Title: Sus scrofa RPL36A, Large ribosomal subunit protein eL42 [P83884]

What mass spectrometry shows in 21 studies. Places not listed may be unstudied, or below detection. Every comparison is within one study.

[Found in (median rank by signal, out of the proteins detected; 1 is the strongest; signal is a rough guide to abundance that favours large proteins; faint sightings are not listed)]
  muscle satellite cells — #67 of 2700 (1 study)
  ileum — #250 of 3300 (1 study)
  pancreas — #400 of 6500 (2 studies, 220 to 580)
  jejunum — #330 of 3500 (1 study)
  cecum — #430 of 3500 (1 study)
  distal colon — #490 of 3200 (1 study)
  WSL cells — #520 of 3300 (2 studies, 470 to 580)
  pancreatic ductal organoids — #980 of 8300 (1 study)
  lung — #850 of 6100 (1 study)
  proximal colon — #670 of 3500 (1 study)
  IPEC-J2 cells (Sus scrofa with Salmonella enterica) — #810 of 2100 (1 study)
  left atrium — #1400 of 5200 (1 study)
  peripheral blood mononuclear cells — #1000 of 2800 (1 study)
  granulosa cells — #1300 of 4300 (1 study)
  right atrium — #1500 of 5200 (1 study)
  right ventricle — #1600 of 5000 (1 study)
  left ventricle — #1600 of 5000 (1 study)
  IPEC-J2 cells — #1100 of 2000 (1 study)
  skeletal muscle — #1400 of 3000 (1 study)
  liver — #1100 of 1900 (1 study)
  kidney — #1500 of 3300 (1 study)
  endometrium — #2300 of 5100 (1 study)
  airway leukocytes — #1600 of 2400 (1 study)
  stomach pylorus — #2000 of 3000 (1 study)
  caudate nucleus — #2800 of 5100 (1 study)
  anterior pituitary cells — #3600 of 6400 (1 study)
  cerebral cortex — #3100 of 4600 (1 study)

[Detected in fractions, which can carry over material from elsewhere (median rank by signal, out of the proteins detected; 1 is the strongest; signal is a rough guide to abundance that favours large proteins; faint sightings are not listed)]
  breast, decellularized extracellular matrix — #340 of 1300 (1 study)

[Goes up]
  liver microsomes of Göttingen minipigs | postnatal day 7 vs adult | 1.5-fold (n=4)
  liver microsomes of Göttingen minipigs | postnatal day 3 vs adult | 1.5-fold (n=4)
  liver microsomes of Göttingen minipigs | postnatal day 1 vs adult | 1.8-fold (n=4)
  liver microsomes of Göttingen minipigs | gestational day 108 vs adult | 1.6-fold (n=4)